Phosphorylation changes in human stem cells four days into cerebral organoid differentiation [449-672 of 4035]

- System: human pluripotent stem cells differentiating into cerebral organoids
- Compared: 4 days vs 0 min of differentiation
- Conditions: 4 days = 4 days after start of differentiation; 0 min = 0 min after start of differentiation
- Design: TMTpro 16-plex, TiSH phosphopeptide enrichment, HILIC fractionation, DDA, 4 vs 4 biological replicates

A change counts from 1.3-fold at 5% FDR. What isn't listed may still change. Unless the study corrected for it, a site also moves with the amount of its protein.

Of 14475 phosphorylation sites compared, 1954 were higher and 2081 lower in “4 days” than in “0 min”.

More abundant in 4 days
gene name	site	protein id	protein name	fold	q
PRPF40A	S381	O75400	Pre-mRNA-processing factor 40 homolog A	2.6×	0.01
SHROOM3	S1173	Q8TF72	Protein Shroom3	2.6×	0.01
NRCAM	S1226	Q92823	Neuronal cell adhesion molecule	2.6×	0.006
ZEB2	S1203	O60315	Zinc finger E-box-binding homeobox 2	2.6×	0.01
KHDRBS1	S24	Q07666	KH domain-containing, RNA-binding, signal transduction-associated protein 1	2.6×	0.02
SRCIN1	S987	Q9C0H9	SRC kinase signaling inhibitor 1	2.6×	0.01
TMEM184B	S390	Q9Y519	Transmembrane protein 184B	2.6×	0.02
TNKS1BP1	S429	Q9C0C2	182 kDa tankyrase-1-binding protein	2.6×	0.001
ARHGEF12	S608	Q9NZN5	Rho guanine nucleotide exchange factor 12	2.6×	0.004
NR6A1	S191	Q15406	Nuclear receptor subfamily 6 group A member 1	2.6×	0.003
AKAP13	T1607	Q12802	A-kinase anchor protein 13	2.6×	0.01
HTATSF1	S387	O43719	17S U2 SnRNP complex component HTATSF1	2.6×	0.007
RFX3	S664	P48380	Transcription factor RFX3	2.6×	0.008
FMN2	S295	Q9NZ56	Formin-2	2.6×	0.002
MAP2	T1649	P11137	Microtubule-associated protein 2	2.6×	0.005
MAP2	S1155	P11137	Microtubule-associated protein 2	2.6×	0.002
PXK	S448	Q7Z7A4	PX domain-containing protein kinase-like protein	2.6×	0.009
TOP2B	S1457	Q02880	DNA topoisomerase 2-beta	2.6×	0.02
EZH2	T369	Q15910	Histone-lysine N-methyltransferase EZH2	2.6×	0.01
PTMS	S101	P20962	Parathymosin	2.6×	0.004
MAP2	S1555	P11137	Microtubule-associated protein 2	2.6×	0.002
GAB2	T391	Q9UQC2	GRB2-associated-binding protein 2	2.6×	0.008
ADD1	S669	P35611	Alpha-adducin	2.6×	0.0009
HTATSF1	S642	O43719	17S U2 SnRNP complex component HTATSF1	2.6×	0.009
EMC7	S228	Q9NPA0	Endoplasmic reticulum membrane protein complex subunit 7	2.6×	0.009
KHDRBS1	S20	Q07666	KH domain-containing, RNA-binding, signal transduction-associated protein 1	2.6×	0.002
ARHGEF17	S79	Q96PE2	Rho guanine nucleotide exchange factor 17	2.6×	0.003
MAP4K5	S335	Q9Y4K4	Mitogen-activated protein kinase kinase kinase kinase 5	2.6×	0.001
KIAA1217	S169	Q5T5P2	Sickle tail protein homolog	2.6×	0.009
ZNF521	S1187	Q96K83	Zinc finger protein 521	2.5×	0.009
CEP128	S1008	Q6ZU80	Centrosomal protein of 128 kDa	2.5×	0.003
ZNF521	S605	Q96K83	Zinc finger protein 521	2.5×	0.004
MAP4K4	S900	O95819	Mitogen-activated protein kinase kinase kinase kinase 4	2.5×	0.003
TMSB15B	S2	P0CG35	Thymosin beta-15B	2.5×	0.02
SMAP	S147	O00193	Small acidic protein	2.5×	0.02
TMEM169	S51	Q96HH4	Transmembrane protein 169	2.5×	0.001
CHD3	S713	Q12873	Chromodomain-helicase-DNA-binding protein 3	2.5×	0.003
PHF2	S1056	O75151	Lysine-specific demethylase PHF2	2.5×	0.02
PALM	S152	O75781	Paralemmin-1	2.5×	0.005
MAP1B	S995	P46821	Microtubule-associated protein 1B	2.5×	0.0009
EPB41	S542	P11171	Protein 4.1	2.5×	0.01
RTF1	S79	Q92541	RNA polymerase-associated protein RTF1 homolog	2.5×	0.01
MICAL1	S960	Q8TDZ2	[F-actin]-monooxygenase MICAL1	2.5×	0.003
MECOM	S740	Q03112	MDS1 and EVI1 complex locus protein EVI1	2.5×	0.05
PHF6	S203	Q8IWS0	PHD finger protein 6	2.5×	0.004
RSF1	S1258	Q96T23	Remodeling and spacing factor 1	2.5×	0.03
LMNB2	S421	Q03252	Lamin-B2	2.5×	0.006
RAB11FIP1	S435	Q6WKZ4	Rab11 family-interacting protein 1	2.5×	0.01
TBC1D5	S43	Q92609	TBC1 domain family member 5	2.5×	0.007
SUN2	T107	Q9UH99	SUN domain-containing protein 2	2.5×	0.006
ARVCF	S335	O00192	Armadillo repeat protein deleted in velo-cardio-facial syndrome	2.5×	0.006
MAP2	S821	P11137	Microtubule-associated protein 2	2.5×	0.007
VIM	T436	P08670	Vimentin	2.5×	0.008
SSR3	S105	Q9UNL2	Translocon-associated protein subunit gamma	2.4×	0.001
TLE4	S208	Q04727	Transducin-like enhancer protein 4	2.4×	0.002
MAP2	T1154	P11137	Microtubule-associated protein 2	2.4×	0.01
YWHAG	T70	P61981	14-3-3 protein gamma	2.4×	0.01
SOX3	S380	P41225	Transcription factor SOX-3	2.4×	0.002
SEPTIN9	S327	Q9UHD8	Septin-9	2.4×	0.004
PPP1R9A	S840	Q9ULJ8	Neurabin-1	2.4×	0.002
H1-5	S105	P16401	Histone H1.5	2.4×	0.001
ARHGAP29	S949	Q52LW3	Rho GTPase-activating protein 29	2.4×	0.009
BCORL1	S1199	Q5H9F3	BCL-6 corepressor-like protein 1	2.4×	0.004
NES	S842	P48681	Nestin	2.4×	0.001
BCL9	T115	O00512	B-cell CLL/lymphoma 9 protein	2.4×	0.01
MAP1B	T1932	P46821	Microtubule-associated protein 1B	2.4×	0.008
KDM3A	S447	Q9Y4C1	Lysine-specific demethylase 3A	2.4×	0.004
PI4KB	S511	Q9UBF8	Phosphatidylinositol 4-kinase beta	2.4×	0.002
MAP2	S1653	P11137	Microtubule-associated protein 2	2.4×	0.002
PRRC2C	S924	Q9Y520	Protein PRRC2C	2.4×	0.006
CTNND2	S1072	Q9UQB3	Catenin delta-2	2.4×	0.002
AKAP13	S2563	Q12802	A-kinase anchor protein 13	2.4×	0.005
EPB41	T559	P11171	Protein 4.1	2.4×	0.03
KIF1B	S1057	O60333	Kinesin-like protein	2.4×	0.003
PLCH1	S923	Q4KWH8	1-phosphatidylinositol 4,5-bisphosphate phosphodiesterase eta-1	2.4×	0.002
SUFU	S346	Q9UMX1	Suppressor of fused homolog	2.4×	0.006
EML1	S147	O00423	Echinoderm microtubule-associated protein-like 1	2.4×	0.005
SSBP2	S326	P81877	Single-stranded DNA-binding protein 2	2.4×	0.01
MAP1B	S1156	P46821	Microtubule-associated protein 1B	2.4×	0.01
HDGF	S202	P51858	Hepatoma-derived growth factor	2.4×	0.02
PAK2	S152	Q13177	Serine/threonine-protein kinase PAK 2	2.4×	0.005
CHD7	S1874	Q9P2D1	Chromodomain-helicase-DNA-binding protein 7	2.4×	0.001
TAB2	S524	Q9NYJ8	TGF-beta-activated kinase 1 and MAP3K7-binding protein 2	2.4×	0.008
ATP2B1	S1155	P20020	Plasma membrane calcium-transporting ATPase 1	2.4×	0.002
MAP2	T1628	P11137	Microtubule-associated protein 2	2.4×	0.03
CENPV	S47	Q7Z7K6	Centromere protein V	2.3×	0.001
MATR3	S766	P43243	Matrin-3	2.3×	0.003
ATL1	S10	Q8WXF7	Atlastin-1	2.3×	0.007
ZNF777	S6	Q9ULD5	Zinc finger protein 777	2.3×	0.02
ADD3	S650	Q9UEY8	Gamma-adducin	2.3×	0.02
SHROOM3	S439	Q8TF72	Protein Shroom3	2.3×	0.006
VIM	S42	P08670	Vimentin	2.3×	0.02
CHAMP1	S145	Q96JM3	Chromosome alignment-maintaining phosphoprotein 1	2.3×	0.002
MAP2	T1656	P11137	Microtubule-associated protein 2	2.3×	0.02
EPB41L5	S517	Q9HCM4	Band 4.1-like protein 5	2.3×	0.002
CLIP1	S200	P30622	CAP-Gly domain-containing linker protein 1	2.3×	0.007
CLGN	S581	O14967	Calmegin	2.3×	0.01
TMCC3	T244	Q9ULS5	Transmembrane and coiled-coil domain protein 3	2.3×	0.01
ADNP	S904	Q9H2P0	Activity-dependent neuroprotector homeobox protein	2.3×	0.01
H1-10	S2	Q92522	Histone H1.10	2.3×	0.02
AJUBA	S137	Q96IF1	LIM domain-containing protein ajuba	2.3×	0.001
LARP7	S300	Q4G0J3	La-related protein 7	2.3×	0.002
HMBOX1	S170	Q6NT76	Homeobox-containing protein 1	2.3×	0.001
CHAMP1	S282	Q96JM3	Chromosome alignment-maintaining phosphoprotein 1	2.3×	0.002
CHD4	S1308	Q14839	Chromodomain-helicase-DNA-binding protein 4	2.3×	0.008
ZEB2	S731	O60315	Zinc finger E-box-binding homeobox 2	2.3×	0.01
ARHGEF12	S22	Q9NZN5	Rho guanine nucleotide exchange factor 12	2.3×	0.02
ASXH1	S503	A0A494C1R1	Putative Polycomb group protein ASXL1	2.3×	0.001
RAF1	S43	P04049	RAF proto-oncogene serine/threonine-protein kinase	2.3×	0.001
IQGAP2	S685	Q13576	Ras GTPase-activating-like protein IQGAP2	2.3×	0.005
HTATSF1	S721	O43719	17S U2 SnRNP complex component HTATSF1	2.3×	0.03
KDM3A	S445	Q9Y4C1	Lysine-specific demethylase 3A	2.3×	0.01

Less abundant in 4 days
symbol	site	accession	protein	fold	q
SRRM2	S746	Q9UQ35	Serine/arginine repetitive matrix protein 2	2.5×	0.02
DSG2	T784	Q14126	Desmoglein-2	2.5×	0.006
SON	S1952	P18583	Protein SON	2.5×	0.01
TRIOBP	S1347	Q9H2D6	TRIO and F-actin-binding protein	2.5×	0.005
SRSF4	S404	Q08170	Serine/arginine-rich splicing factor 4	2.5×	0.006
C6orf132	S1011	Q5T0Z8	Uncharacterized protein C6orf132	2.4×	0.002
DNMT3A	S105	Q9Y6K1	DNA (cytosine-5)-methyltransferase 3A	2.4×	0.002
LMNA	S22	P02545	Prelamin-A/C	2.4×	0.002
SRSF7	S227	Q16629	Serine/arginine-rich splicing factor 7	2.4×	0.004
PCDH7	S679	H0YAH0	Protocadherin-7	2.4×	0.004
MAN2A1	S80	Q16706	Alpha-mannosidase 2	2.4×	0.006
KATNBL1	S61	Q9H079	KATNB1-like protein 1	2.4×	0.005
ZSCAN10	S27	Q96SZ4	Zinc finger and SCAN domain-containing protein 10	2.4×	0.003
TOM1	S359	O60784	Target of Myb1 membrane trafficking protein	2.4×	0.004
U2SURP	S67	O15042	U2 snRNP-associated SURP motif-containing protein	2.4×	0.007
RSL1D1	S443	O76021	Ribosomal L1 domain-containing protein 1	2.4×	0.003
ANKRD17	S1940	O75179	Ankyrin repeat domain-containing protein 17	2.4×	0.002
RIF1	S2196	Q5UIP0	Telomere-associated protein RIF1	2.4×	0.002
RIF1	T2242	Q5UIP0	Telomere-associated protein RIF1	2.4×	0.001
GRAMD1A	S49	Q96CP6	GRAM domain-containing protein 1A	2.4×	0.02
SQSTM1	S272	Q13501	Sequestosome-1	2.4×	0.003
SLK	S779	Q9H2G2	STE20-like serine/threonine-protein kinase	2.4×	0.001
SPEG	S390	Q15772	Striated muscle preferentially expressed protein kinase	2.4×	0.002
LAD1	S38	O00515	Ladinin-1	2.4×	0.003
TJP2	T1131	Q9UDY2	Tight junction protein 2	2.4×	0.02
TFE3	S553	P19532	Transcription factor E3	2.4×	0.02
GTF2F1	S377	P35269	General transcription factor IIF subunit 1	2.4×	0.002
AEBP2	S371	Q6ZN18	Zinc finger protein AEBP2	2.4×	0.001
MAGI1	S1282	Q96QZ7	Membrane-associated guanylate kinase, WW and PDZ domain-containing protein 1	2.4×	0.002
SEMA6A	S694	Q9H2E6	Semaphorin-6A	2.4×	0.002
VASH2	S332	Q86V25	Tubulinyl-Tyr carboxypeptidase 2	2.4×	0.006
TNIK	S688	Q9UKE5	TRAF2 and NCK-interacting protein kinase	2.4×	0.001
AP3B2	S272	Q13367	AP-3 complex subunit beta-2	2.4×	0.007
MAP7	S365	Q14244	Ensconsin	2.4×	0.001
CRYBG1	S511	Q9Y4K1	Beta/gamma crystallin domain-containing protein 1	2.4×	0.01
RIF1	S2144	Q5UIP0	Telomere-associated protein RIF1	2.4×	0.004
NOP2	S67	P46087	28S rRNA (cytosine(4447)-C(5))-methyltransferase	2.4×	0.01
RRBP1	T225	Q9P2E9	Ribosome-binding protein 1	2.4×	0.001
LMO7	S1129	Q8WWI1	LIM domain only protein 7	2.4×	0.002
ORC1	S287	Q13415	Origin recognition complex subunit 1	2.4×	0.002
SNPH	S49	O15079	Syntaphilin	2.4×	0.007
SRRM2	S876	Q9UQ35	Serine/arginine repetitive matrix protein 2	2.4×	0.03
CEP170B	S513	J3KQR7	Centrosomal protein of 170 kDa protein B	2.4×	0.009
CEP170B	S519	J3KQR7	Centrosomal protein of 170 kDa protein B	2.4×	0.005
CRYBG1	S140	Q9Y4K1	Beta/gamma crystallin domain-containing protein 1	2.4×	0.01
TJP2	S1159	Q9UDY2	Tight junction protein 2	2.4×	0.008
STAP2	S289	Q9UGK3	Signal-transducing adaptor protein 2	2.4×	0.002
NUFIP2	T220	Q7Z417	FMR1-interacting protein NUFIP2	2.3×	0.02
CDKL5	S543	O76039	Cyclin-dependent kinase-like 5	2.3×	0.002
PARP1	T420	P09874	Poly [ADP-ribose] polymerase 1	2.3×	0.004
BCR	S122	P11274	Breakpoint cluster region protein	2.3×	0.001
PRAG1	T1227	Q86YV5	Inactive tyrosine-protein kinase PRAG1	2.3×	0.007
TJP2	S244	Q9UDY2	Tight junction protein 2	2.3×	0.002
VGF	S420	O15240	Neurosecretory protein VGF	2.3×	0.02
SH3BP4	S279	Q9P0V3	SH3 domain-binding protein 4	2.3×	0.002
GRHL2	S2	Q6ISB3	Grainyhead-like protein 2 homolog	2.3×	0.02
KPNA2	S24	P52292	Importin subunit alpha-1	2.3×	0.002
EIF2AK3	S1096	Q9NZJ5	Eukaryotic translation initiation factor 2-alpha kinase 3	2.3×	0.001
ORC1	T337	Q13415	Origin recognition complex subunit 1	2.3×	0.02
SORBS2	S154	O94875	Sorbin and SH3 domain-containing protein 2	2.3×	0.02
CD2AP	S233	Q9Y5K6	CD2-associated protein	2.3×	0.03
JARID2	S331	Q92833	Protein Jumonji	2.3×	0.001
FAM83G	S760	A6ND36	Protein FAM83G	2.3×	0.003
SLC38A10	S997	Q9HBR0	Solute carrier family 38 member 10	2.3×	0.004
NMRK2	S201	Q9NPI5	Nicotinamide riboside kinase 2	2.3×	0.02
SLFN13	S170	Q68D06	Schlafen family member 13	2.3×	0.004
MAP7	S315	Q14244	Ensconsin	2.3×	0.004
LAD1	S356	O00515	Ladinin-1	2.3×	0.002
EIF2AK3	T557	Q9NZJ5	Eukaryotic translation initiation factor 2-alpha kinase 3	2.3×	0.03
GTF2I	S210	P78347	General transcription factor II-I	2.3×	0.01
ARHGAP4	T897	P98171	Rho GTPase-activating protein 4	2.3×	0.002
SHANK2	S892	H7C1X5	SH3 and multiple ankyrin repeat domains protein 2	2.3×	0.005
OCIAD1	S108	Q9NX40	OCIA domain-containing protein 1	2.3×	0.001
PLCL2	S1113	Q9UPR0	Inactive phospholipase C-like protein 2	2.3×	0.001
HMOX1	S229	P09601	Heme oxygenase 1	2.3×	0.004
AKAP12	S514	Q02952	A-kinase anchor protein 12	2.3×	0.001
ERBB2	T1166	P04626	Receptor tyrosine-protein kinase erbB-2	2.3×	0.003
CSNK2B	S205	P67870	Casein kinase II subunit beta	2.3×	0.01
NAV2	S1296	A0A0A0MTL4	Neuron navigator 2	2.3×	0.006
SRRM2	S566	Q9UQ35	Serine/arginine repetitive matrix protein 2	2.3×	0.04
RIF1	S2348	Q5UIP0	Telomere-associated protein RIF1	2.3×	0.003
TCOF1	S156	Q13428	Treacle protein	2.3×	0.009
MYO1E	S736	Q12965	Unconventional myosin-Ie	2.3×	0.008
LAMTOR1	S27	Q6IAA8	Ragulator complex protein LAMTOR1	2.3×	0.002
PPP1R14A	S26	Q96A00	Protein phosphatase 1 regulatory subunit 14A	2.3×	0.005
ERVK-8	S182	P62685	Endogenous retrovirus group K member 8 Gag polyprotein	2.3×	0.01
TTF2	S883	Q9UNY4	Transcription termination factor 2	2.3×	0.01
CLK1	S34	P49759	Dual specificity protein kinase CLK1	2.3×	0.01
MARCKS	S77	P29966	Myristoylated alanine-rich C-kinase substrate	2.3×	0.01
PCDH7	S664	H0YAH0	Protocadherin-7	2.3×	0.009
WDHD1	S958	O75717	WD repeat and HMG-box DNA-binding protein 1	2.3×	0.02
FOXA3	S181	P55318	Hepatocyte nuclear factor 3-gamma	2.3×	0.02
TARS1	S8	P26639	Threonine--tRNA ligase 1, cytoplasmic	2.3×	0.001
CARMIL1	T916	Q5VZK9	F-actin-uncapping protein LRRC16A	2.3×	0.05
CSNK2B	S209	P67870	Casein kinase II subunit beta	2.3×	0.009
MINK1	S535	Q8N4C8	Misshapen-like kinase 1	2.2×	0.001
CHAMP1	S603	Q96JM3	Chromosome alignment-maintaining phosphoprotein 1	2.2×	0.05
QSOX2	S578	Q6ZRP7	Sulfhydryl oxidase 2	2.2×	0.02
CTTNBP2	S1542	Q8WZ74	Cortactin-binding protein 2	2.2×	0.005
PLS3	S540	P13797	Plastin-3	2.2×	0.004
WDR44	S561	Q5JSH3	WD repeat-containing protein 44	2.2×	0.003
RSL1D1	T465	O76021	Ribosomal L1 domain-containing protein 1	2.2×	0.005
NDRG2	S344	Q9UN36	Protein NDRG2	2.2×	0.004
PCDH1	S949	Q08174	Protocadherin-1	2.2×	0.001
OCLN	T376	Q16625	Occludin	2.2×	0.001
C6orf132	T68	Q5T0Z8	Uncharacterized protein C6orf132	2.2×	0.01
NCL	T69	P19338	Nucleolin	2.2×	0.008
NAV2	S1036	A0A0A0MTL4	Neuron navigator 2	2.2×	0.006
CLDN6	S208	P56747	Claudin-6	2.2×	0.02
CLDN6	S203	P56747	Claudin-6	2.2×	0.002
NPM1	T219	P06748	Nucleophosmin	2.2×	0.006
CNKSR2	S390	Q8WXI2	Connector enhancer of kinase suppressor of ras 2	2.2×	0.01